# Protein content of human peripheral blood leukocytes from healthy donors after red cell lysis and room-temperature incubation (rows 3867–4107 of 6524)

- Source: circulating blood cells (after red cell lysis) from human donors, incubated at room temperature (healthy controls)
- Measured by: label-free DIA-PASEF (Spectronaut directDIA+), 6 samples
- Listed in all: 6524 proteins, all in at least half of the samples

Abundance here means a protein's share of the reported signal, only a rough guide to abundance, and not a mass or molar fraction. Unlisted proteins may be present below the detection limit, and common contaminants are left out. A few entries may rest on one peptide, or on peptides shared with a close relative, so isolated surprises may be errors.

| Gene | Protein id | Share (ppm) |
| --- | --- | --- |
| IGLV1-47 | P01700 | 9.8 |
| TMED3 | Q9Y3Q3 | 9.8 |
| USF1 | P22415 | 9.8 |
| BCAP29 | Q9UHQ4 | 9.8 |
| UBXN6 | Q9BZV1 | 9.8 |
| PELO | Q9BRX2 | 9.8 |
| WAPL | Q7Z5K2 | 9.8 |
| MMUT | P22033 | 9.8 |
| BCL2 | P10415 | 9.8 |
| PLD4 | Q96BZ4 | 9.7 |
| SCAF11 | Q99590 | 9.7 |
| IGF2BP2 | Q9Y6M1 | 9.7 |
| CCDC88A | Q3V6T2 | 9.7 |
| HYCC1 | Q9BYI3 | 9.7 |
| CPSF4 | O95639 | 9.7 |
| MRPL23 | Q16540 | 9.7 |
| GLMN | Q92990 | 9.7 |
| CLEC4A | Q9UMR7 | 9.7 |
| RELCH | Q9P260 | 9.7 |
| KDM1A | O60341 | 9.7 |
| RGS6 | P49758 | 9.7 |
| ATP9A | O75110 | 9.7 |
| ACY1 | Q03154 | 9.7 |
| C11orf98 | E9PRG8 | 9.7 |
| SAMM50 | Q9Y512 | 9.7 |
| GABPB1 | Q06547 | 9.7 |
| SAFB2 | Q14151 | 9.7 |
| SPRYD7 | Q5W111 | 9.7 |
| PRDM16 | Q9HAZ2 | 9.7 |
| UBXN4 | Q92575 | 9.7 |
| RNF13 | O43567 | 9.6 |
| WDR20 | Q8TBZ3 | 9.6 |
| UBXN1 | Q04323 | 9.6 |
| STAU1 | O95793 | 9.6 |
| WTAP | Q15007 | 9.6 |
| UBE3A | Q05086 | 9.6 |
| INTS11 | Q5TA45 | 9.6 |
| ATAD3B | Q5T9A4 | 9.6 |
| DNMT1 | P26358 | 9.6 |
| SCRIB | Q14160 | 9.6 |
| BOD1L1 | Q8NFC6 | 9.6 |
| RIDA | P52758 | 9.6 |
| EMG1 | Q92979 | 9.6 |
| EHMT1 | A0A1B0GUD1 | 9.6 |
| NIT1 | Q86X76 | 9.6 |
| MRPL43 | Q8N983 | 9.6 |
| LRMDA | Q9H2I8 | 9.6 |
| TOMM22 | Q9NS69 | 9.6 |
| GTF2A1 | P52655 | 9.6 |
| MYO1E | Q12965 | 9.6 |
| NUBP2 | Q9Y5Y2 | 9.6 |
| C3orf52 | H7C5J7 | 9.5 |
| KLC4 | Q9NSK0 | 9.5 |
| COG5 | Q9UP83 | 9.5 |
| ASPH | Q12797 | 9.5 |
| YME1L1 | Q96TA2 | 9.5 |
| SLC27A1 | Q6PCB7 | 9.5 |
| PWP1 | Q13610 | 9.5 |
| ITM2B | Q9Y287 | 9.5 |
| G3BP2 | Q9UN86 | 9.5 |
| NUDT19 | A8MXV4 | 9.5 |
| LSS | P48449 | 9.5 |
| SYTL3 | Q4VX76 | 9.5 |
| ZPR1 | O75312 | 9.5 |
| UPF2 | Q9HAU5 | 9.5 |
| BSDC1 | Q9NW68 | 9.5 |
| VKORC1 | Q9BQB6 | 9.5 |
| RNF20 | Q5VTR2 | 9.5 |
| IMPACT | Q9P2X3 | 9.4 |
| MT-ND1 | P03886 | 9.4 |
| HDAC6 | Q9UBN7 | 9.4 |
| DCTN5 | Q9BTE1 | 9.4 |
| RIPK3 | Q9Y572 | 9.4 |
| TRAFD1 | O14545 | 9.4 |
| PANK2 | Q9BZ23 | 9.4 |
| CDC16 | Q13042 | 9.4 |
| SUPV3L1 | Q8IYB8 | 9.4 |
| SLC12A9 | Q9BXP2 | 9.4 |
| HRG | P04196 | 9.4 |
| PHF6 | Q8IWS0 | 9.4 |
| GDE1 | Q9NZC3 | 9.4 |
| POGZ | Q7Z3K3 | 9.4 |
| GDPGP1 | Q6ZNW5 | 9.4 |
| RABEP2 | Q9H5N1 | 9.4 |
| NCAPH | Q15003 | 9.4 |
| ERI1 | Q8IV48 | 9.4 |
| UBR5 | O95071 | 9.4 |
| SUZ12 | Q15022 | 9.4 |
| TNPO2 | O14787 | 9.4 |
| CASS4 | Q9NQ75 | 9.3 |
| MTA1 | Q13330 | 9.3 |
| SNX20 | Q7Z614 | 9.3 |
| MAGED2 | Q9UNF1 | 9.3 |
| STX6 | O43752 | 9.3 |
| RPS24 | P62847 | 9.3 |
| NABP1 | Q96AH0 | 9.3 |
| GID8 | Q9NWU2 | 9.3 |
| PLRG1 | O43660 | 9.3 |
| ADGB | Q8N7X0 | 9.3 |
| PPP2R1B | P30154 | 9.3 |
| PITPNC1 | Q9UKF7 | 9.3 |
| GALNT7 | Q86SF2 | 9.3 |
| TDP1 | Q9NUW8 | 9.3 |
| RFC2 | P35250 | 9.2 |
| PAXBP1 | Q9Y5B6 | 9.2 |
| S100A6 | P06703 | 9.2 |
| PSPH | P78330 | 9.2 |
| RPL36A/RPL36AL | P83881 | 9.2 |
| ZC3H11A | O75152 | 9.2 |
| LPIN2 | Q92539 | 9.2 |
| MALT1 | Q9UDY8 | 9.2 |
| CHORDC1 | Q9UHD1 | 9.2 |
| MTURN | Q8N3F0 | 9.2 |
| ARL2BP | Q9Y2Y0 | 9.2 |
| CST3 | P01034 | 9.2 |
| COQ9 | O75208 | 9.2 |
| ARL11 | Q969Q4 | 9.2 |
| APH1B | Q8WW43 | 9.2 |
| NDUFB11 | Q9NX14 | 9.2 |
| KIF21B | O75037 | 9.2 |
| LRRC20 | Q8TCA0 | 9.2 |
| ARAP3 | Q8WWN8 | 9.2 |
| RNASEL | Q05823 | 9.2 |
| FHIP1B | Q8N612 | 9.2 |
| SBF1 | O95248 | 9.2 |
| HMBS | P08397 | 9.2 |
| P2RX1 | P51575 | 9.1 |
| MED23 | Q9ULK4 | 9.1 |
| GTPBP10 | A4D1E9 | 9.1 |
| PPP2R2D | Q66LE6 | 9.1 |
| RABGGTB | P53611 | 9.1 |
| UBE2Q1 | Q7Z7E8 | 9.1 |
| MTSS1 | O43312 | 9.1 |
| RNF113A | O15541 | 9.1 |
| MTMR6 | Q9Y217 | 9.1 |
| LAS1L | Q9Y4W2 | 9.1 |
| NLE1 | Q9NVX2 | 9.1 |
| POGLUT1 | Q8NBL1 | 9.1 |
| ACSF3 | Q4G176 | 9.1 |
| SLC25A13 | Q9UJS0 | 9.1 |
| RFT1 | Q96AA3 | 9.1 |
| GPHN | Q9NQX3 | 9.1 |
| KIF13A | Q9H1H9 | 9.1 |
| RBM47 | A0AV96 | 9.1 |
| GALNT2 | Q10471 | 9.1 |
| TRIM26 | Q12899 | 9.1 |
| HLA-F | P30511 | 9.1 |
| ETS1 | P14921 | 9.1 |
| METTL26 | Q96S19 | 9.1 |
| UBR2 | Q8IWV8 | 9.1 |
| COA6 | Q5JTJ3 | 9 |
| HBM | Q6B0K9 | 9 |
| PM20D2 | Q8IYS1 | 9 |
| PNPLA6 | Q8IY17 | 9 |
| BLOC1S5 | Q8TDH9 | 9 |
| MRPL47 | Q9HD33 | 9 |
| ACOT7 | O00154 | 9 |
| VMA12 | Q8N511 | 9 |
| ADAM17 | P78536 | 9 |
| SLC35D3 | Q5M8T2 | 9 |
| PF4V1 | P10720 | 9 |
| STAT5A | P42229 | 9 |
| LENG1 | Q96BZ8 | 9 |
| MSH3 | P20585 | 9 |
| MBLAC2 | Q68D91 | 9 |
| VPS37B | Q9H9H4 | 9 |
| ZER1 | Q7Z7L7 | 9 |
| SCLY | Q96I15 | 9 |
| GTPBP4 | Q9BZE4 | 9 |
| PIK3R2 | O00459 | 9 |
| CD8A | P01732 | 9 |
| COG3 | Q96JB2 | 9 |
| IFT25 | Q9Y547 | 8.9 |
| DHODH | Q02127 | 8.9 |
| TRIM56 | Q9BRZ2 | 8.9 |
| DHX8 | Q14562 | 8.9 |
| MMS19 | Q96T76 | 8.9 |
| RCC1 | P18754 | 8.9 |
| RWDD1 | Q9H446 | 8.9 |
| HDDC3 | Q8N4P3 | 8.9 |
| FCGR2A | P12318 | 8.9 |
| CNTRL | Q7Z7A1 | 8.9 |
| KAT7 | O95251 | 8.9 |
| FRG1 | Q14331 | 8.9 |
| CUX1 | A0A2R8Y852 | 8.9 |
| FCSK | Q8N0W3 | 8.9 |
| LIN7A | O14910 | 8.9 |
| MRTO4 | Q9UKD2 | 8.9 |
| P2RY13 | Q9BPV8 | 8.9 |
| SOS1 | Q07889 | 8.9 |
| PEX16 | Q9Y5Y5 | 8.9 |
| PRKG1 | A0A2R8Y507 | 8.9 |
| DDA1 | Q9BW61 | 8.8 |
| SERPINE2 | P07093 | 8.8 |
| TUBGCP3 | Q96CW5 | 8.8 |
| TMEM214 | Q6NUQ4 | 8.8 |
| HBQ1 | P09105 | 8.8 |
| ECI2 | O75521 | 8.8 |
| CIAO3 | Q9H6Q4 | 8.8 |
| PI4K2A | Q9BTU6 | 8.8 |
| APOOL | Q6UXV4 | 8.8 |
| MIER1 | Q8N108 | 8.8 |
| RBM27 | Q9P2N5 | 8.8 |
| IDS | P22304 | 8.8 |
| MED4 | Q9NPJ6 | 8.8 |
| EIF2B2 | P49770 | 8.8 |
| CYRIA | Q9H0Q0 | 8.8 |
| BTD | P43251 | 8.8 |
| GNPDA2 | Q8TDQ7 | 8.8 |
| IKBIP | Q70UQ0 | 8.8 |
| NBAS | A2RRP1 | 8.8 |
| GNG11 | P61952 | 8.8 |
| CCR3 | P51677 | 8.8 |
| SCFD2 | Q8WU76 | 8.8 |
| MYOF | Q9NZM1 | 8.7 |
| TMEM11 | P17152 | 8.7 |
| ITPR2 | Q14571 | 8.7 |
| CSTF2T | Q9H0L4 | 8.7 |
| SRSF11 | Q05519 | 8.7 |
| KXD1 | Q9BQD3 | 8.7 |
| SUSD1 | Q6UWL2 | 8.7 |
| CYB5A | P00167 | 8.7 |
| AGO4 | Q9HCK5 | 8.7 |
| HGH1 | Q9BTY7 | 8.7 |
| DNASE1L1 | P49184 | 8.7 |
| TLR1 | Q15399 | 8.7 |
| FAM120B | Q96EK7 | 8.7 |
| ST6GAL1 | P15907 | 8.7 |
| RAB28 | P51157 | 8.7 |
| SRSF10 | O75494 | 8.6 |
| PHRF1 | Q9P1Y6 | 8.6 |
| DHX29 | Q7Z478 | 8.6 |
| STK11IP | Q8N1F8 | 8.6 |
| POFUT2 | Q9Y2G5 | 8.6 |
| SEC24A | O95486 | 8.6 |
| RFX1 | P22670 | 8.6 |
| SPAST | Q9UBP0 | 8.6 |
| RGS18 | Q9NS28 | 8.6 |
| SMYD5 | Q6GMV2 | 8.6 |
| RIOK3 | O14730 | 8.6 |
| SMAD3 | P84022 | 8.6 |